== Fecal metabolome of adults with irritable bowel syndrome before cognitive behavioral therapy (1 to 327 of 655) ==

Adults diagnosed with irritable bowel syndrome by Rome III criteria collected stool at home before starting a course of cognitive behavioral therapy. The samples were frozen and profiled by untargeted LC-MS metabolomics. Stool metabolites come from undigested diet, host secretions such as bile, and the metabolism of the gut microbiota.

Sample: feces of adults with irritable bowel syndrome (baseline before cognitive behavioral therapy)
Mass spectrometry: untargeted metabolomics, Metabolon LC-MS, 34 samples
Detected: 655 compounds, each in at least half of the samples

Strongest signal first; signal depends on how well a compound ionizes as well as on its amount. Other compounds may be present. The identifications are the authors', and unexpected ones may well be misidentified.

Oleic acid or Vaccenic acid; Palmitic acid; Stearic acid; 10-Hydroxystearic acid; Linoleic acid; Glutamic acid; Deoxycholic acid; Leucine; Lithocholic acid; Phenylalanine; Isoleucine; Citrulline; 5-(Trimethylammonio)pentanoic acid; Myristic acid; Lysine; Proline; Alanine; Deoxycarnitine; Valine; Methionine; Nicotinic acid; Threonine; Glutamine.
Palmitoleic acid; Aspartic acid; 2-Hydroxypalmitic acid; Tyrosine; Cholesterol; gamma-Tocopherol or beta-Tocopherol; FA 18:3; Pipecolic acid; FA 20:0; alpha-Tocopherol; FA 20:1; 5-Aminovaleric acid; FA 17:0; Cholest-4-en-3-one; Serine; FA 12:0; MG 18:1; Pantothenic acid; Tryptophan; 15-Methylpalmitic acid; N-Methylproline; Methionine sulfoxide; Choline.
Glucose; N-Acetylcadaverine; Succinic acid; DG 18:1_18:2; Methylsuccinic acid; Xanthine; N-Acetylglutamic acid; Malic acid; N-Acetylglucosamine or N-Acetylgalactosamine; DG 18:2_18:2 (tentative); Sphinganine; Glycine; 2-Piperidinone; Arginine; Asparagine; Stachydrine; Urocanic acid; FA 20:3; Imidazolepropionic acid; FA 20:2; beta-Sitosterol; Carotene diol; Dehydrolithocholic acid.
Galacturonic acid; MG 18:2; Solanidine; 13-HODE or 9-HODE; Guanine; Glycylvaline; Glutaric acid; Tricarballylic acid; Arachidonic acid; Isovaleric acid; Carboxyethyl-GABA; DG 18:1_18:1 (tentative); Cer 18:1;O2/16:0; Quinic acid; Taurine; Valeric acid; 3-Hydroxy-3-methylglutaric acid; FA 22:1; Sphingosine; Formiminoglutamic acid; LPE 16:0; Behenic acid (tentative); 4-Pyridoxic acid.
Nicotinic acid riboside; Ursodeoxycholic acid; Pyridoxamine; DG 16:0_18:2 (tentative); LPC 16:0; 7-Methylguanine; Carnitine; 3-(3-Hydroxyphenyl)propionic acid; delta-Tocopherol; 2-Hydroxyglutaric acid; Bilirubin; FA 17:1; Cer 18:0;O2/16:0; 2-Hydroxybehenic acid; Orotic acid; 2-Oxoglutaric acid; N-Acetylhistamine; Histidine; 3-Phenylpropanoic acid; Erythronic acid (tentative); D-Urobilin; Cholic acid; Hypoxanthine.
Deoxycholic acid sulfate; Glycylisoleucine; 2-Oxindole-3-acetic acid; trans-4-Hydroxyproline; gamma-Tocotrienol; Phosphate; N-Acetylputrescine; Uracil; Campesterol; Ornithine; gamma-Glutamylleucine; Oxindole; Glycylleucine; Glutaminylleucine; Malonic acid; beta-Alanine; Glyceric acid; Sulfate (tentative); Cer 18:1;O2/18:0 (tentative); Oleoyl ethanolamide; FA 10:0; FA 14:1; Trigonelline.
Glycerophosphoglycerol; Nonadecanoic acid; FA 22:5; 5-Acetylamino-6-amino-3-methyluracil; 4-Guanidinobutanoic acid; N-Acetylaspartic acid; N-Acetylproline; N-Acetylglutamine; Stearoyl ethanolamide; FA 19:1 (tentative); DG 18:2_18:3 (tentative); Fumaric acid; Phenylacetic acid; Creatine; 1,7-Dimethyluric acid; Inosine; Coprostanol; Urobilin; O-Acetylhomoserine; N6,N6,N6-Trimethyllysine; 3-Methylhistidine; CAR 18:3 (tentative); 1-Methylxanthine.
Thymidine; Adenine; Deoxyinosine; N6-Carboxymethyllysine; ADMA or SDMA; Pyroglutamic acid; N-Acetylneuraminic acid; N-Methylpipecolic acid; Guanosine; Fucose; Cytidine; Betaine; Pyridoxal; Adipic acid; 1-Methylimidazoleacetic acid; Norvaline; Creatinine; beta-Muricholic acid; N-alpha-Acetylornithine; Thiamine; 4-Ureidobutyric acid; Glucuronic acid; Valylleucine.
Uridine; 9,10-DiHOME; Oxalic acid; I-Urobilinogen; Cer 18:0;O2/18:0 (tentative); Sucralose; Piperine; 3-Methylglutaric acid or 2-Methylglutaric acid; Ursodeoxycholic acid sulfate; Glycerol; N1-Acetylspermidine; Azelaic acid; FA 16:2; 2-Keto-3-deoxygluconic acid; Palmitoyl ethanolamide; CAR 18:0; N-Methyl-GABA; Thymine; Methylphosphate; 12,13-DiHOME; Glycerophosphoethanolamine; Linoleoyl ethanolamide; Imidazoleacetic acid.
Deoxycytidine; Cadaverine; Arabinose; FA 6:0; FA 22:2; Methylmalonic acid; Tyramine O-sulfate; Dihydrocaffeic acid; Enterolactone; Sedoheptulose; 2'-Deoxyuridine; Stigmasterol; Citric acid; Gluconic acid; LPC 18:1; Diglycerol; Sphingadienine; Lactic acid; DHA; FAHFA 18:2/18:0 (tentative); Arabonic acid or Xylonic acid; Ethylmalonic acid; DG 16:0_18:1 (tentative).
CAR 18:1; Spermidine; Cysteine; Anserine; N-Acetylarginine; p-Cresol sulfate; SM 34:1;O2; 4-Acetamidobutanoic acid; Deoxyguanosine; Phytosphingosine; Xylose; 7-Ketolithocholic acid; CAR 16:0; Threonic acid; Theobromine; Cer 20:1;O2/20:0 (tentative); MG 16:0; Isoleucylglycine; Oleanolic acid; 3-(4-Hydroxyphenyl)propionic acid; FAHFA 18:1/18:0;O; PC 16:0/18:1; Tyramine.
Nicotinamide riboside; Ursocholic acid; 17-Methylstearic acid; alpha-Tocotrienol; Cer 38:1;O2 (tentative); L-DOPA; Suberic acid; Leucylalanine; 2-Isopropylmalic acid; Pregnenediol disulfate (tentative); 2-Acetamidobutanoic acid; SPB 16:0;O2 (tentative); N6-Formyllysine; Uric acid; 4-Methyl-2-oxopentanoic acid; Pimelic acid; LPC 18:0; Pyrraline; N-Acetyl-beta-glucosaminylamine; 3,7-Dimethyluric acid; SPH 17:1;O2; Pyruvic acid; N-Acetylasparagine.
Phytanic acid; 2-Aminoadipic acid; N-Acetylhistidine; Protoporphyrin IX; N2-Acetyllysine; 1,3,7-Trimethyluric acid; Nicotianamine; Gentisic acid; Riboflavin; Androstenediol disulfate; Dimethylglycine; 3-Ketosphinganine; N-Methylalanine; beta-Guanidinopropionic acid; HexCer 18:1;O2/16:0; Glycerophosphocholine; Isoursodeoxycholic acid; DHEA sulfate; Lanosterol; 2,3-Dimethylsuccinic acid; SM 18:0;O2/16:0 (tentative); N-Methylglutamic acid; cis-4-Hydroxycyclohexylacetic acid.
Trimethylamine N-oxide; Bilirubin (tentative); PC 16:0/18:2; 3-Aminoisobutyric acid; Maltose; 4-Hydroxyphenylacetic acid; N-Acetylmuramic acid; N-Acetylmethionine sulfoxide; Cer 18:1;O2/16:0;OH; 5-Hydroxymethylfurfural; Sebacic acid; Phosphocholine; EPA; Pheophorbide A; Pyroglutamine (tentative); Glutamic acid 5-methyl ester; Cer 32:1;O2 (tentative); 2-Methylcitric acid or Homocitric acid; Mevalonolactone; LPE P-18:0 (tentative); Benzoic acid; PC 18:0/18:2 (tentative); Caffeine.
Piperidine; Argininic acid (tentative); 7-Ketocholesterol; LacCer 18:1;O2/16:0; Alanylleucine.

Long-chain fatty acids lead the list: oleic or vaccenic, palmitic, stearic and linoleic acid, together with 10-hydroxystearic acid, which gut bacteria make by hydrating oleic acid. The secondary bile acids deoxycholic and lithocholic acid, formed by bacterial dehydroxylation of primary bile acids, rank far above cholic acid, as expected for colonic contents. Signal in untargeted metabolomics depends on how well each compound ionizes, so ranks across chemically different classes are only a rough guide to amount.